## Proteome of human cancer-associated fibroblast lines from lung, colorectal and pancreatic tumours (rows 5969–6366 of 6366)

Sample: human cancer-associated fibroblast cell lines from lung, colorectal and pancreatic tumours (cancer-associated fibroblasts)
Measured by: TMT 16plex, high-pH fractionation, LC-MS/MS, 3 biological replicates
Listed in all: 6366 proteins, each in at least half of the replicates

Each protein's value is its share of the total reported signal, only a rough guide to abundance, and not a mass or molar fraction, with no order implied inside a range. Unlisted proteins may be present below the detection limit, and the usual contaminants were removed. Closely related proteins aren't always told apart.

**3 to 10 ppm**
ABCD4 (Lysosomal cobalamin transporter ABCD4)
ABL1 (Tyrosine-protein kinase ABL1)
ABL2 (Tyrosine-protein kinase ABL2)
ACAD10 (Acyl-CoA dehydrogenase family member 10)
ADAM15 (Disintegrin and metalloproteinase domain-containing protein 15)
ALKBH7 (Alpha-ketoglutarate-dependent dioxygenase alkB homolog 7, mitochondrial)
AMBRA1 (Activating molecule in BECN1-regulated autophagy protein 1)
AMFR (E3 ubiquitin-protein ligase AMFR)
AMOTL1 (Angiomotin-like protein 1)
AP5B1 (AP-5 complex subunit beta-1)
APBB1 (Amyloid beta precursor protein binding family B member 1)
ARF3 (ADP-ribosylation factor 3)
ARFRP1 (ADP-ribosylation factor-related protein 1)
ASB3 (Ankyrin repeat and SOCS box protein 3)
ATXN1L (Ataxin-1-like)
B4GAT1 (Beta-1,4-glucuronyltransferase 1)
BMPR2 (Bone morphogenetic protein receptor type-2)
BRCA1 (Breast cancer type 1 susceptibility protein)
C2orf49 (Ashwin)
CA12 (Carbonic anhydrase 12)
CEBPB (CCAAT/enhancer-binding protein beta)
CEP97 (Centrosomal protein of 97 kDa)
CFAP97 (Cilia- and flagella-associated protein 97)
CHAC2 (Glutathione-specific gamma-glutamylcyclotransferase 2)
CHD7 (Chromodomain-helicase-DNA-binding protein 7)
CHRAC1 (Chromatin accessibility complex protein 1)
CKS1B (Cyclin-dependent kinases regulatory subunit 1)
CLK1 (Dual specificity protein kinase CLK1)
CNOT8 (CCR4-NOT transcription complex subunit 8)
CPM (Carboxypeptidase M)
CTDSPL2 (CTD small phosphatase-like protein 2)
CYBRD1 (Plasma membrane ascorbate-dependent reductase CYBRD1)
CYTH1 (Cytohesin-1)
DCAF8 (DDB1- and CUL4-associated factor 8)
DMAC2 (Distal membrane-arm assembly complex protein 2)
DMAC2L (ATP synthase subunit s, mitochondrial)
DPYSL5 (Dihydropyrimidinase-related protein 5)
EIF5A2 (Eukaryotic translation initiation factor 5A-2)
ERCC6 (DNA excision repair protein ERCC-6)
ERI3 (ERI1 exoribonuclease 3)
ERO1B (ERO1-like protein beta)
EZH2 (Histone-lysine N-methyltransferase EZH2)
FAM120C (Constitutive coactivator of PPAR-gamma-like protein 2)
FAM169A (Soluble lamin-associated protein of 75 kDa)
FAM219A (Protein FAM219A)
FBXO3 (F-box only protein 3)
FLNB (Filamin-B)
GATAD1 (GATA zinc finger domain-containing protein 1)
GEMIN7 (Gem-associated protein 7)
GLRX2 (Glutaredoxin-2, mitochondrial)
GRK5 (G protein-coupled receptor kinase 5)
GTPBP3 (5-taurinomethyluridine-[tRNA] synthase subunit GTPB3, mitochondrial)
HDHD3 (Haloacid dehalogenase-like hydrolase domain-containing protein 3)
HINT3 (Adenosine 5'-monophosphoramidase HINT3)
IRS1 (Insulin receptor substrate 1)
ISCA2 (Iron-sulfur cluster assembly 2 homolog, mitochondrial)
KANK1 (KN motif and ankyrin repeat domain-containing protein 1)
KCNAB2 (Voltage-gated potassium channel subunit beta-2)
KIF18B (Kinesin-like protein KIF18B)
KLHDC2 (Kelch domain-containing protein 2)
KLHL36 (Kelch-like protein 36)
LATS1 (Serine/threonine-protein kinase LATS1)
LIMK1 (LIM domain kinase 1)
LIN54 (Protein lin-54 homolog)
LMTK2 (Serine/threonine-protein kinase LMTK2)
LRIF1 (Ligand-dependent nuclear receptor-interacting factor 1)
LYRM7 (Complex III assembly factor LYRM7)
MAN2A2 (Alpha-mannosidase 2x)
MAPDA (N6-Methyl-AMP deaminase)
MCFD2 (Multiple coagulation factor deficiency protein 2)
MCRS1 (Microspherule protein 1)
MED6 (Mediator of RNA polymerase II transcription subunit 6)
METTL14 (N(6)-adenosine-methyltransferase non-catalytic subunit METTL14)
MEX3D (RNA-binding protein MEX3D)
MMGT1 (ER membrane protein complex subunit 5)
MON1B (Vacuolar fusion protein MON1 homolog B)
MPP7 (MAGUK p55 subfamily member 7)
MRM2 (rRNA methyltransferase 2, mitochondrial)
MRPL32 (Large ribosomal subunit protein bL32m)
MSL1 (Male-specific lethal 1 homolog)
MX1 (Interferon-induced GTP-binding protein Mx1)
MYH13 (Myosin-13)
NAB1 (NGFI-A-binding protein 1)
NABP2 (SOSS complex subunit B1)
NACA4P (Putative nascent polypeptide-associated complex subunit alpha-like protein)
NDUFA3 (NADH dehydrogenase [ubiquinone] 1 alpha subcomplex subunit 3)
NEDD9 (Enhancer of filamentation 1)
NFX1 (Transcriptional repressor NF-X1)
NRF1 (Nuclear respiratory factor 1)
NT5C3B (7-methylguanosine phosphate-specific 5'-nucleotidase)
ORMDL3 (ORM1-like protein 3)
OSBPL5 (Oxysterol-binding protein-related protein 5)
PBX1 (Pre-B-cell leukemia transcription factor 1)
PDCD2L (Programmed cell death protein 2-like)
PGK2 (Phosphoglycerate kinase 2)
PHF2 (Lysine-specific demethylase PHF2)
PHLDA1 (Pleckstrin homology-like domain family A member 1)
PIK3CD (Phosphatidylinositol 4,5-bisphosphate 3-kinase catalytic subunit delta isoform)
PITPNM1 (Membrane-associated phosphatidylinositol transfer protein 1)
PLEKHA6 (Pleckstrin homology domain-containing family A member 6)
PLEKHF1 (Pleckstrin homology domain-containing family F member 1)
PLEKHF2 (Pleckstrin homology domain-containing family F member 2)
PLEKHG3 (Pleckstrin homology domain-containing family G member 3)
POM121 (Nuclear envelope pore membrane protein POM 121)
PSMC3IP (Homologous-pairing protein 2 homolog)
PTOV1 (Prostate tumor-overexpressed gene 1 protein)
PTP4A1 (Protein tyrosine phosphatase type IVA 1)
PUM1 (Pumilio homolog 1)
RAB30 (Ras-related protein Rab-30)
RAB38 (Ras-related protein Rab-38)
RASSF7 (Ras association domain-containing protein 7)
RASSF8 (Ras association domain-containing protein 8)
RBKS (Ribokinase)
RBL1 (Retinoblastoma-like protein 1)
RBSN (Rabenosyn-5)
RELB (Transcription factor RelB)
RERE (Arginine-glutamic acid dipeptide repeats protein)
RGS19 (Regulator of G-protein signaling 19)
RNASEH1 (Ribonuclease H1)
RNF169 (E3 ubiquitin-protein ligase RNF169)
S100A3 (Protein S100-A3)
SAP130 (Histone deacetylase complex subunit SAP130)
SC5D (Lathosterol oxidase)
SCNM1 (Sodium channel modifier 1)
SCRIB (Protein scribble homolog)
SENP6 (Sentrin-specific protease 6)
SERINC3 (Serine incorporator 3)
SH3BGRL2 (SH3 domain-binding glutamic acid-rich-like protein 2)
SIRT7 (NAD-dependent protein deacetylase sirtuin-7)
SLBP (Histone RNA hairpin-binding protein)
SLC19A1 (Reduced folate transporter)
SLC27A1 (Long-chain fatty acid transport protein 1)
SLC39A10 (Zinc transporter ZIP10)
SLC7A6OS (Probable RNA polymerase II nuclear localization protein SLC7A6OS)
SMAD2 (Mothers against decapentaplegic homolog 2)
SMPD2 (Sphingomyelin phosphodiesterase 2)
SNTA1 (Alpha-1-syntrophin)
SNX29 (Sorting nexin-29)
SP110 (Sp110 nuclear body protein)
SP3 (Transcription factor Sp3)
STX17 (Syntaxin-17)
STYX (Serine/threonine/tyrosine-interacting protein)
SUFU (Suppressor of fused homolog)
SYT1 (Synaptotagmin-1)
SZT2 (KICSTOR complex protein SZT2)
TAF1C (TATA box-binding protein-associated factor RNA polymerase I subunit C)
TBL1X (F-box-like/WD repeat-containing protein TBL1X)
TCF20 (Transcription factor 20)
TFDP1 (Transcription factor Dp-1)
TMEM14C (Transmembrane protein 14C)
TMEM41B (Transmembrane protein 41B)
TRIM68 (E3 ubiquitin-protein ligase TRIM68)
TTC21B (Tetratricopeptide repeat protein 21B)
UBE2D1 (Ubiquitin-conjugating enzyme E2 D1)
UBE2D2 (Ubiquitin-conjugating enzyme E2 D2)
UIMC1 (BRCA1-A complex subunit RAP80)
UNC93B1 (Protein unc-93 homolog B1)
USF2 (Upstream stimulatory factor 2)
USP3 (Ubiquitin carboxyl-terminal hydrolase 3)
USP54 (Ubiquitin carboxyl-terminal hydrolase 54)
YEATS4 (YEATS domain-containing protein 4)
ZCCHC24 (Zinc finger CCHC domain-containing protein 24)
ZNF507 (Zinc finger protein 507)
ZNF787 (Zinc finger protein 787)

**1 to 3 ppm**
ABAT (4-aminobutyrate aminotransferase, mitochondrial)
ABCC5 (ATP-binding cassette sub-family C member 5)
ABHD17C (Alpha/beta hydrolase domain-containing protein 17C)
ADAT2 (tRNA-specific adenosine deaminase 2)
ADGRG6 (Adhesion G-protein coupled receptor G6)
AFAP1L2 (Actin filament-associated protein 1-like 2)
AJUBA (LIM domain-containing protein ajuba)
ALDH3B1 (Aldehyde dehydrogenase family 3 member B1)
ALG12 (Dol-P-Man:Man(7)GlcNAc(2)-PP-Dol alpha-1,6-mannosyltransferase)
AMMECR1 (Nuclear protein AMMECR1)
ANK3 (Ankyrin-3)
AP1S3 (AP-1 complex subunit sigma-3)
APC (Adenomatous polyposis coli protein)
ARFGEF3 (Brefeldin A-inhibited guanine nucleotide-exchange protein 3)
ARHGAP11A (Rho GTPase-activating protein 11A)
ARHGAP45 (Rho GTPase-activating protein 45)
ASF1B (Histone chaperone ASF1B)
ATP2B2 (Plasma membrane calcium-transporting ATPase 2)
ATRIP (ATR-interacting protein)
ATXN2L (Ataxin-2-like protein)
BCL7C (B-cell CLL/lymphoma 7 protein family member C)
BLK (Tyrosine-protein kinase Blk)
BOLA1 (BolA-like protein 1)
BORCS7 (BLOC-1-related complex subunit 7)
BUB1 (Mitotic checkpoint serine/threonine-protein kinase BUB1)
C1GALT1C1 (C1GALT1-specific chaperone 1)
C2CD5 (C2 domain-containing protein 5)
CASP10 (Caspase-10)
CASTOR1 (Cytosolic arginine sensor for mTORC1 subunit 1)
CBX6 (Chromobox protein homolog 6)
CCP110 (Centriolar coiled-coil protein of 110 kDa)
CCT7 (T-complex protein 1 subunit eta)
CD40 (Tumor necrosis factor receptor superfamily member 5)
CD58 (Lymphocyte function-associated antigen 3)
CD99L2 (CD99 antigen-like protein 2)
CDAN1 (Codanin-1)
CDC42SE1 (CDC42 small effector protein 1)
CDC45 (Cell division control protein 45 homolog)
CDC7 (Cell division cycle 7-related protein kinase)
CENPP (Centromere protein P)
CEP55 (Centrosomal protein of 55 kDa)
CISD3 (CDGSH iron-sulfur domain-containing protein 3, mitochondrial)
CNBP (CCHC-type zinc finger nucleic acid binding protein)
COMTD1 (Catechol O-methyltransferase domain-containing protein 1)
CSNK1G2 (Casein kinase I isoform gamma-2)
CTAGE1 (cTAGE family member 2)
CYLD (Ubiquitin carboxyl-terminal hydrolase CYLD)
DENND1A (DENN domain-containing protein 1A)
DENND6A (Protein DENND6A)
DERPC (Decreased expression in renal and prostate cancer protein)
EHF (ETS homologous factor)
EIF2AK3 (Eukaryotic translation initiation factor 2-alpha kinase 3)
EPS15L1 (Epidermal growth factor receptor substrate 15-like 1)
EXO1 (Exonuclease 1)
FAAP100 (Fanconi anemia core complex-associated protein 100)
FAM133B (Protein FAM133B)
FAM168A (Protein FAM168A)
FAM199X (Protein FAM199X)
FBP2 (Fructose-1,6-bisphosphatase isozyme 2)
FCHSD1 (F-BAR and double SH3 domains protein 1)
FGFR1OP2 (FGFR1 oncogene partner 2)
FOXJ2 (Forkhead box protein J2)
GGA3 (ADP-ribosylation factor-binding protein GGA3)
GON4L (GON-4-like protein)
GPATCH11 (G patch domain-containing protein 11)
HAUS8 (HAUS augmin-like complex subunit 8)
HERC5 (E3 ISG15--protein ligase HERC5)
HNRNPCL1 (Heterogeneous nuclear ribonucleoprotein C-like 1)
IBTK (Inhibitor of Bruton tyrosine kinase)
ICE1 (Little elongation complex subunit 1)
INIP (SOSS complex subunit C)
INTS8 (Integrator complex subunit 8)
IQCJ-SCHIP1 (IQCJ-SCHIP1 readthrough transcript protein)
IVL (Involucrin)
JADE2 (E3 ubiquitin-protein ligase Jade-2)
JAGN1 (Protein jagunal homolog 1)
KAT2A (Histone acetyltransferase KAT2A)
KCTD18 (BTB/POZ domain-containing protein KCTD18)
KDM3A (Lysine-specific demethylase 3A)
KDM5A (Lysine-specific demethylase 5A)
KIF4B (Chromosome-associated kinesin KIF4B)
KYAT1 (Kynurenine--oxoglutarate transaminase 1)
LGALS9 (Galectin-9)
LRP8 (Low-density lipoprotein receptor-related protein 8)
LYPLAL1 (Lysophospholipase-like protein 1)
MAFG (Transcription factor MafG)
MAGEA1 (Melanoma-associated antigen 1)
MAP3K6 (Mitogen-activated protein kinase kinase kinase 6)
MARK3 (MAP/microtubule affinity-regulating kinase 3)
MAST2 (Microtubule-associated serine/threonine-protein kinase 2)
MAU2 (MAU2 chromatid cohesion factor homolog)
MAZ (Myc-associated zinc finger protein)
MED19 (Mediator of RNA polymerase II transcription subunit 19)
MELK (Maternal embryonic leucine zipper kinase)
METTL15 (12S rRNA N(4)-cytidine methyltransferase METTL15)
MITD1 (MIT domain-containing protein 1)
MLST8 (Target of rapamycin complex subunit LST8)
MPP2 (MAGUK p55 subfamily member 2)
MRPL18 (Large ribosomal subunit protein uL18m)
MTFMT (Methionyl-tRNA formyltransferase, mitochondrial)
MTMR3 (Phosphatidylinositol-3,5-bisphosphate 3-phosphatase MTMR3)
NCBP2AS2 (Protein NCBP2AS2)
NCS1 (Neuronal calcium sensor 1)
NDUFV3 (NADH dehydrogenase [ubiquinone] flavoprotein 3, mitochondrial)
NEK6 (Serine/threonine-protein kinase Nek6)
NUDT15 (Nucleotide triphosphate diphosphatase NUDT15)
NXT2 (NTF2-related export protein 2)
OAS2 (2'-5'-oligoadenylate synthase 2)
OBI1 (ORC ubiquitin ligase 1)
OGFOD2 (2-oxoglutarate and iron-dependent oxygenase domain-containing protein 2)
ORMDL1 (ORM1-like protein 1)
OSMR (Oncostatin-M-specific receptor subunit beta)
PABPC1L (Polyadenylate-binding protein 1-like)
PDE4D (3',5'-cyclic-AMP phosphodiesterase 4D)
PDE6D (Retinal rod rhodopsin-sensitive cGMP 3',5'-cyclic phosphodiesterase subunit delta)
PHF23 (PHD finger protein 23)
PIK3CB (Phosphatidylinositol 4,5-bisphosphate 3-kinase catalytic subunit beta isoform)
PLCD1 (1-phosphatidylinositol 4,5-bisphosphate phosphodiesterase delta-1)
PLEKHM1 (Pleckstrin homology domain-containing family M member 1)
POMK (Protein O-mannose kinase)
POTEF (POTE ankyrin domain family member F)
PRAME (Melanoma antigen preferentially expressed in tumors)
PRKAA2 (5'-AMP-activated protein kinase catalytic subunit alpha-2)
PTK2B (Protein-tyrosine kinase 2-beta)
PTPN2 (Tyrosine-protein phosphatase non-receptor type 2)
RAB4B (Ras-related protein Rab-4B)
RAC3 (Ras-related C3 botulinum toxin substrate 3)
RAD51 (DNA repair protein RAD51 homolog 1)
RAD54B (DNA repair and recombination protein RAD54B)
RAD54L2 (Helicase ARIP4)
RAP1GAP2 (Rap1 GTPase-activating protein 2)
RAVER2 (Ribonucleoprotein PTB-binding 2)
RC3H1 (Roquin-1)
RCCD1 (RCC1 domain-containing protein 1)
RECQL4 (ATP-dependent DNA helicase Q4)
REPIN1 (DNA-binding protein REPIN1)
RMI1 (RecQ-mediated genome instability protein 1)
RNF13 (E3 ubiquitin-protein ligase RNF13)
RTN3
RXRA (Retinoic acid receptor RXR-alpha)
SAC3D1 (SAC3 domain-containing protein 1)
SASS6 (Spindle assembly abnormal protein 6 homolog)
SEC61A2 (Protein transport protein Sec61 subunit alpha isoform 2)
SEMA4B (Semaphorin-4B)
SEZ6L2 (Seizure 6-like protein 2)
SGPP1 (Sphingosine-1-phosphate phosphatase 1)
SIK3 (Serine/threonine-protein kinase SIK3)
SIKE1 (Suppressor of IKBKE 1)
SIPA1 (Signal-induced proliferation-associated protein 1)
SIX4 (Homeobox protein SIX4)
SLC23A2 (Solute carrier family 23 member 2)
SLC25A29 (Mitochondrial basic amino acids transporter)
SLC25A4 (ADP/ATP translocase 1)
SLC2A6 (Solute carrier family 2, facilitated glucose transporter member 6)
SLC35B1 (Solute carrier family 35 member B1)
SLC35F2 (Solute carrier family 35 member F2)
SNIP1 (Smad nuclear-interacting protein 1)
SP1 (Transcription factor Sp1)
SPRY4 (Protein sprouty homolog 4)
SPTBN4 (Spectrin beta chain, non-erythrocytic 4)
ST3GAL4 (CMP-N-acetylneuraminate-beta-galactosamide-alpha-2,3-sialyltransferase 4)
STARD10 (START domain-containing protein 10)
STRADA (STE20-related kinase adapter protein alpha)
SULT1A4 (Sulfotransferase 1A4)
TAF8 (Transcription initiation factor TFIID subunit 8)
TBC1D1 (TBC1 domain family member 1)
TBCK (TBC domain-containing protein kinase-like protein)
TBP (TATA-box-binding protein)
TCEAL1 (Transcription elongation factor A protein-like 1)
TCEAL2 (Transcription elongation factor A protein-like 2)
TDP1 (Tyrosyl-DNA phosphodiesterase 1)
TFAP4 (Transcription factor AP-4)
TFE3 (Transcription factor E3)
TGIF1 (Homeobox protein TGIF1)
TMEM237 (Transmembrane protein 237)
TMEM259 (Membralin)
TOP3B (DNA topoisomerase 3-beta-1)
TOX2 (TOX high mobility group box family member 2)
TREX1 (Three-prime repair exonuclease 1)
TSPAN14 (Tetraspanin-14)
TTC33 (Tetratricopeptide repeat protein 33)
TUBB8 (Tubulin beta-8 chain)
TUBG2 (Tubulin gamma-2 chain)
TWNK (Twinkle mtDNA helicase)
TYSND1 (Peroxisomal leader peptide-processing protease)
UBE2E1 (Ubiquitin-conjugating enzyme E2 E1)
UBE2E2 (Ubiquitin-conjugating enzyme E2 E2)
UBIAD1 (UbiA prenyltransferase domain-containing protein 1)
UBL3 (Ubiquitin-like protein 3)
UNC119 (Protein unc-119 homolog A)
USP12 (Ubiquitin carboxyl-terminal hydrolase 12)
WAC (WW domain-containing adapter protein with coiled-coil)
WASHC2C (WASH complex subunit 2C)
WEE1 (Wee1-like protein kinase)
WNK2 (Serine/threonine-protein kinase WNK2)
YAE1 (Protein YAE1 homolog)
YEATS2 (YEATS domain-containing protein 2)
YWHAE (14-3-3 protein epsilon)
ZFAND5 (AN1-type zinc finger protein 5)
ZFP91 (E3 ubiquitin-protein ligase ZFP91)
ZMIZ1 (Zinc finger MIZ domain-containing protein 1)
ZNF106 (Zinc finger protein 106)
ZNF316 (Zinc finger protein 316)
ZNF428 (Zinc finger protein 428)
ZNF512 (Zinc finger protein 512)
ZNF512B (Zinc finger protein 512B)
ZNF768 (Zinc finger protein 768)

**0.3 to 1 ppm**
AGMAT (Guanidino acid hydrolase, mitochondrial)
ATP11B (Phospholipid-transporting ATPase IF)
CCDC117 (Coiled-coil domain-containing protein 117)
CDC25B (M-phase inducer phosphatase 2)
CETN3 (Centrin-3)
CHML (Rab proteins geranylgeranyltransferase component A 2)
COQ7 (NADPH-dependent 3-demethoxyubiquinone 3-hydroxylase, mitochondrial)
CRACR2A (EF-hand calcium-binding domain-containing protein 4B)
CRPPA (D-ribitol-5-phosphate cytidylyltransferase)
DPH7 (Diphthine methyltransferase)
EDRF1 (Erythroid differentiation-related factor 1)
FIGNL1 (Fidgetin-like protein 1)
H3-7 (Histone H3-7)
IFT52 (Intraflagellar transport protein 52 homolog)
IREB2 (Iron-responsive element-binding protein 2)
NAPB (Beta-soluble NSF attachment protein)
NCOA3 (Nuclear receptor coactivator 3)
PBX2 (Pre-B-cell leukemia transcription factor 2)
PHF20 (PHD finger protein 20)
RCOR3 (REST corepressor 3)
TMUB2 (Transmembrane and ubiquitin-like domain-containing protein 2)
TSR3 (18S rRNA aminocarboxypropyltransferase)
VANGL1 (Vang-like protein 1)
WDR24 (GATOR2 complex protein WDR24)
ZHX2 (Zinc fingers and homeoboxes protein 2)
ZNF687 (Zinc finger protein 687)
ZNF888 (Zinc finger protein 888)